**GATA zinc finger domain-containing protein 1 (GATAD1), Homo sapiens [Q8WUU5]**

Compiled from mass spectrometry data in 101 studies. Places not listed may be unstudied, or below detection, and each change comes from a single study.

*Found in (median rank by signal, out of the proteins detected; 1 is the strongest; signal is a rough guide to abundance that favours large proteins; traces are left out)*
  LPS141 cells | #93 of 6600 (1 study)
  LS174T cells | #1300 of 6000 (1 study)
  germinal vesicle oocytes | #1900 of 6000 (1 study)
  iPSC-derived macrophages | #3100 of 9100 (1 study)
  NCI-H660 cells | #3600 of 9500 (1 study)
  iPSC-derived cardiomyocytes | #3800 of 8600 (2 studies, 2600 to 5100)
  prostate cancer cells | #4200 of 9600 (1 study)
  Merkel cell carcinoma xenograft tumor (Homo sapiens with Mus musculus) | #4500 of 11000 (1 study)
  TIG-3 cells | #3600 of 6700 (1 study)
  mobilized peripheral blood CD34+ cells | #4100 of 8300 (1 study)
  embryoid bodies | #4400 of 9500 (1 study)
  LNCaP cells | #4000 of 7600 (2 studies, 3700 to 4300)
  LNCaP AI cells | #3800 of 6700 (1 study)
  K562 cells | #4200 of 8200 (2 studies, 3300 to 5200)
  VCaP cells | #4000 of 7100 (1 study)
  MDA-MB-231 cells | #4800 of 9500 (2 studies, 3500 to 6100)
  OVCAR-3 cells | #4300 of 7300 (1 study)
  induced pluripotent stem cells | #4500 of 8000 (7 studies, 2400 to 5400)
  SW480 cells | #4800 of 8500 (3 studies, 3900 to 6300)
  embryonic stem cells | #4900 of 8900 (3 studies, 4600 to 5000)
  MCF-7 cells | #4400 of 6900 (4 studies, 530 to 5800)
  EBC-1 cells | #4500 of 7100 (1 study)
  foreskin fibroblasts | #5000 of 8800 (1 study)
  D283 Med cells | #5300 of 9600 (1 study)
  HEK293 cells | #5200 of 9000 (5 studies, 2600 to 6900)
  Flp-In T-REx 293 cells | #5000 of 8300 (1 study)
  IMR-90 cells | #4700 of 7500 (1 study)
  Ishikawa cells | #4500 of 6800 (1 study)
  HMC3 cells | #5000 of 8100 (2 studies, 4900 to 5100)
  T-ALL cells | #4800 of 7500 (1 study)
  THP-1 cells | #4700 of 7100 (1 study)
  SH-SY5Y cells | #5400 of 9000 (2 studies, 5300 to 5400)
  NALM-6 cells | #5100 of 8100 (1 study)
  RC-K8 cells | #5100 of 7800 (1 study)
  PSN1 cells | #5500 of 8900 (1 study)
  U2OS cells | #5400 of 8700 (1 study)
  iPSC-derived neural cells | #5300 of 8300 (1 study)
  22Rv1 cells | #5100 of 7300 (1 study)
  JJN-3 cells | #5500 of 8400 (1 study)
  PC-3 cells | #5800 of 9000 (1 study)
  1321N1 cells | #6400 of 11000 (1 study)
  MD55A3 cells | #5400 of 7700 (1 study)
  Mast97 cells | #5700 of 8700 (1 study)
  KCNR cells | #5800 of 8700 (1 study)
  SU.86.86 cells | #5500 of 7900 (1 study)
  A375 cells | #5900 of 9000 (1 study)
  LS180 cells | #6500 of 11000 (1 study)
  MIA PaCa-2 cells | #5800 of 8600 (1 study)
  medulloblastoma | #5700 of 8200 (1 study)
  MAST109 cells | #5900 of 8700 (1 study)
  NCI-H929 cells | #5800 of 8500 (1 study)
  trophectoderm-like cells | #5900 of 8600 (1 study)
  medulloblastoma tumor | #5800 of 8300 (1 study)
  HCT116 cells | #6000 of 8800 (4 studies, 4600 to 7000)
  DLD-1 cells | #6200 of 9300 (2 studies, 5700 to 6700)
  HT-1080 cells | #6200 of 8900 (1 study)
  SK-MEL-28 cells | #7400 of 11000 (1 study)
  MDA-MB-468 cells | #7500 of 11000 (1 study)
  Huh7 cells | #7600 of 11000 (1 study)

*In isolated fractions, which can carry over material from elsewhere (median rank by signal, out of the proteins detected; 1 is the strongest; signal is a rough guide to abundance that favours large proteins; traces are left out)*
  foreskin fibroblasts, nucleus | #620 of 4500 (1 study)

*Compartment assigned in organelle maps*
  nucleus | NCI-H1568 cells, NCI-H1975 cells, NCI-H2009 cells, NCI-H727 cells, HEK293 cells
  high-density nucleosol, including ribosome | HCC827 cells, MCF7 cells, NCI-H322 cells, U251 cells

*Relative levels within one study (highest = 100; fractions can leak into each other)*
  PH5CH-LTm cells 100, PH5CM-LTb1 cells 58, SNU-182 cells 43, HLF cells 42, down to HepG2 cells 12
  fractions of neural stem cells: nucleus 100, whole 23, cytosol 17

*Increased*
  auxin-induced UPF1 depletion (15 h) vs DMSO [human HCT116 cells with auxin-inducible degron-tagged UPF1]: 1.5× (n=5)
  MG132 (from 2 h after infection) vs no MG132, in vaccinia virus infection at 12 h [human HFFF-TERT fibroblasts]: 1.9× (n=3)
  venetoclax-azacitidine resistant subline vs parental [human HL-60 acute myeloid leukemia cells]: 1.6× (n=4)
  iPSC 201B7 vs parental dermal fibroblasts [human induced pluripotent stem cells 201B7 vs human dermal fibroblasts HDF1388 in culture]: 2.5× (n=3)
  LNCaP prostate cancer cells vs benign RWPE-1 cells, both in MEM [human LNCaP prostate cancer cells vs human RWPE-1 benign prostate epithelial cells]: 1.6× (n=3)
  long-term estrogen deprivation vs parental regular medium [human MCF7 breast cancer cells]: 1.7× (n=3)

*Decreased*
  SARS-CoV-2 infection (24 h) vs uninfected [human A549-ACE2 cells]: 1.3× (n=2)
  EBV infection (4 days) vs uninfected [primary B cells isolated from human peripheral blood and cultured]: 1.4× (n=3)
  EBV infection (7 days) vs uninfected [primary B cells isolated from human peripheral blood and cultured]: 1.6× (n=3)
  FLAG-UPF3A overexpression vs wild type [human HEK293 cells]: quantified only in wild type (n=4)
  diclofenac vs DMSO vehicle [human HepG2 hepatoma cells]: 1.8× (n=3)
  induced hepatocytes vs iPSCs, both control [induced hepatocytes differentiated from human iPSCs in culture vs human induced pluripotent stem cells]: 3.3× (n=5)
  day 8 vs day 0 of neuronal differentiation [H9 human embryonic stem cells differentiating into induced neurons by NGN2 induction]: 1.9× (n=2)
  day 10 vs day 0 of neuronal differentiation [H9 human embryonic stem cells differentiating into induced neurons by NGN2 induction]: 2.2× (n=2)
  day 12 vs day 0 of neuronal differentiation [H9 human embryonic stem cells differentiating into induced neurons by NGN2 induction]: 1.4× (n=2)
  day 7 of neuronal induction vs undifferentiated iPSCs [human iPSC-derived cells carrying doxycycline-inducible NGN2, cultured feeder-free]: 2.4× (n=3)
  day 14 of neuronal induction vs undifferentiated iPSCs [human iPSC-derived cells carrying doxycycline-inducible NGN2, cultured feeder-free]: 1.9× (n=3)
  day 17 of differentiation vs day 0 [human induced pluripotent stem cells differentiated into keratinocytes in culture]: 1.8× (n=5)
  day 10 of neuronal differentiation vs undifferentiated iPSCs [human KOLF2.1J iPSCs differentiated into neurons in culture]: 1.9× (n=5)
  day 21 of neuronal differentiation vs undifferentiated iPSCs [human KOLF2.1J iPSCs differentiated into neurons in culture]: 1.7× (n=5)
  day 28 of neuronal differentiation vs undifferentiated iPSCs [human KOLF2.1J iPSCs differentiated into neurons in culture]: 2.3× (n=5)
  day 13 of differentiation vs day 0 iPSCs [human Ff-I01 iPSCs differentiated into hepatocyte-like cells in 2D culture]: 1.8× (n=3)
  day 17 of differentiation vs day 0 iPSCs [human Ff-I01 iPSCs differentiated into hepatocyte-like cells in 2D culture]: 3.2× (n=2)
  day 21 of differentiation vs day 0 iPSCs [human Ff-I01 iPSCs differentiated into hepatocyte-like cells in 2D culture]: 3.8× (n=3)
  TGF-β1 vs untreated [human LX-2 hepatic stellate cell line lysates]: 1.8× (n=6)
  day 59 duct-like organoids vs day 13 pancreatic progenitors [pancreatic cells differentiated in vitro from human embryonic stem cell line HUES8]: 1.4× (n=3)
  5 uM brequinar (7 days) vs DMSO [human PaTu-8902 pancreatic cancer cells]: 1.5× (n=3)
  day 8 vs day 0 of neuronal induction, 2D culture [human ReNcell neural stem cells differentiated into neurons]: 1.4× (n=2)
  day 18 vs day 0 of neuronal induction, 2D culture [human ReNcell neural stem cells differentiated into neurons]: 2.3× (n=2)
  TBXT-inhibiting DARPin D4 vs control DARPin E3_5, both with non-targeting sgRNA [human UM-Chor1 chordoma cells expressing Cas9]: quantified only in control (n=3)
  reconditioning with whole blood vs decellularized [tissue-engineered human veins]: 1.4× (n=15)

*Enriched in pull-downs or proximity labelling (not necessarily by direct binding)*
  guanidine-extracted ECM-enriched fraction vs tissue lysis buffer soluble fraction [engineered vascular tissues (fibrin-based 3D hydrogels) from primary human aortic smooth muscle cells, deglycosylated]: 6.8× (n=7)
  HDAC1-FLAG pull-down vs control pull-down [anti-FLAG pull-downs from human HAP1 cells]: quantified only in HDAC1-FLAG (n=3)
  anti-IGF2BP3 pull-down vs control IgG, DMSO vehicle [anti-IGF2BP3 or control IgG immunoprecipitates from human HCT116 cells]: quantified only in IGF2BP3 DMSO (n=3)
  anti-IGF2BP3 pull-down vs control IgG, tunicamycin [anti-IGF2BP3 or control IgG immunoprecipitates from human HCT116 cells]: quantified only in IGF2BP3 tunicamycin (n=3)
  anti-IGF2BP3 pull-down with RNase wash vs control IgG, DMSO vehicle [anti-IGF2BP3 or control IgG immunoprecipitates from human HCT116 cells]: quantified only in IGF2BP3 DMSO RNase (n=3)
  wild-type GATAD1 pull-down vs non-induced control [anti-FLAG pull-downs from human Flp-In T-REx HEK-293 cells expressing BirA-FLAG-GATAD1]: 35× (n=3)
  GATAD1 S102P pull-down vs non-induced control [anti-FLAG pull-downs from human Flp-In T-REx HEK-293 cells expressing BirA-FLAG-GATAD1]: 21× (n=3)
  GATAD1 S102D pull-down vs non-induced control [anti-FLAG pull-downs from human Flp-In T-REx HEK-293 cells expressing BirA-FLAG-GATAD1]: 19× (n=3)
  GATAD1 S102A pull-down vs non-induced control [anti-FLAG pull-downs from human Flp-In T-REx HEK-293 cells expressing BirA-FLAG-GATAD1]: 32× (n=3)
  ZBTB11-GFP pull-down vs GFP alone [anti-GFP chromatin pull-downs from human HEK293T cells with doxycycline-induced GFP-tagged protein]: quantified only in ZBTB11-GFP (n=2)
  ERα pull-down vs IgG, both DMSO-treated [RIME pull-downs from human MCF-7 cells]: quantified only in ER DMSO (n=4)
  ERα pull-down vs IgG, both dTRIM24-treated [RIME pull-downs from human MCF-7 cells]: quantified only in ER dTRIM24 (n=4)
  anti-ER pull-down vs rabbit IgG, both DMSO-treated [RIME pull-downs from human MCF7 cells]: quantified only in ER DMSO (n=4)
  anti-ER pull-down vs rabbit IgG, both Nutlin-treated [RIME pull-downs from human MCF7 cells]: quantified only in ER Nutlin (n=4)
  EVI1 IP vs IgG IP, in 4x PLDLS cells [anti-EVI1 immunoprecipitates from nuclear lysates of human MUTZ3 cells vs IgG control immunoprecipitates from nuclear lysates of human MUTZ3 cells]: quantified only in EVI1 IP PLDLS (n=3)
  anti-BAF155 pull-down vs rabbit IgG control [co-immunoprecipitations from nuclear fractions of human NCI-H660 cells]: quantified only in BAF155 H660 (n=3)
  TurboID-TRIM52 pull-down vs TurboID-EGFP pull-down, both untreated [streptavidin pull-downs of biotinylated proteins from human RKO cells expressing TurboID-TRIM52 vs streptavidin pull-downs of biotinylated proteins from human RKO cells expressing TurboID-EGFP]: 3.5× (n=3)
  FLAG-MRG15 wild type pull-down vs empty vector, no UV [anti-FLAG pull-downs from human U2OS cells overexpressing N-terminally FLAG-tagged constructs]: quantified only in WT no UV (n=2)
  FLAG-MRG15 wild type pull-down vs empty vector, 1 h after UV [anti-FLAG pull-downs from human U2OS cells overexpressing N-terminally FLAG-tagged constructs]: quantified only in WT UV (n=2)

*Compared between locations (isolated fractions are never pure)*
  nucleus vs cytosol, resting cells [Homo sapiens CD4+ T cells]: 6.2× higher (n=3)
  nuclear vs cytoplasmic fraction, mock-infected [Homo sapiens foreskin fibroblasts]: quantified only in Nucleus mock (n=3)
  CD44-negative GLAST-negative oligodendrocyte-like cells vs CD44-positive GLAST-positive astrocyte-like cells [sorted cells of the IDH1-mutant astrocytoma-derived line LGG275 after growth factor withdrawal]: 2.2× higher (n=3)
  nucleus vs whole cell input [human neural stem cells]: 3.6× higher (n=4)
  nucleus vs cytosol [human neural stem cells]: 5.3× higher (n=4)